PLEOSDRAFT_1038239 (60S ribosomal protein L3), Pleurotus ostreatus

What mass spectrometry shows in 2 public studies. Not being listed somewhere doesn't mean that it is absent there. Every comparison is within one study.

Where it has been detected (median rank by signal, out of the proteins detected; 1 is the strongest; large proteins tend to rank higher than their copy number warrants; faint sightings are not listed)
• cultured cells | #90 of 3500 (2 studies, 42 to 140)

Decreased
• Pleurotus ostreatus mycelium grown in submerged culture; xylose only vs glucose only as carbon source: 2.4× (n=2)
• Pleurotus ostreatus mycelium grown in submerged culture; 30% glucose/70% xylose vs glucose only as carbon source: 1.6× (n=2)